Title: Carotid artery proteins in elderly versus young adult female rhesus macaques

Carotid artery tissue from elderly female rhesus macaques (23–27 years) was compared with that of young adults (7–8 years) using label-free data-independent mass spectrometry. The comparison focuses on changes in the artery wall that arise after early adulthood.

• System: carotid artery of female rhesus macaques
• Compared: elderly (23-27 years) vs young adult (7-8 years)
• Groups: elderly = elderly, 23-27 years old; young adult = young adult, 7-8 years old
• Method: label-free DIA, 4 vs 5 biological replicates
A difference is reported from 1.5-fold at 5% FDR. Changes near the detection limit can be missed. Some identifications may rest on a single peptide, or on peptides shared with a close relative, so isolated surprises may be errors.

Of 4782 proteins tested, 2 were higher and 1 lower in “elderly” than in “young adult”.

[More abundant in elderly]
Gene	Accession	Name	Fold
APCS	F7H1V9	Pentraxin family member	9.2x
LTBP1	A0A1D5Q1V8	Latent transforming growth factor beta binding protein 1	4.5x

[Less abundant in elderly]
Gene name	Protein id	Protein	Fold
ALCAM	A0A1D5R7P2	CD166 antigen	8.2x

A handful of proteins differ: serum amyloid P component and latent TGF-β binding protein 1 are higher in elderly animals, while the adhesion molecule ALCAM (CD166) is lower. Both increases are part of a broader age-related shift in which middle-aged animals are intermediate.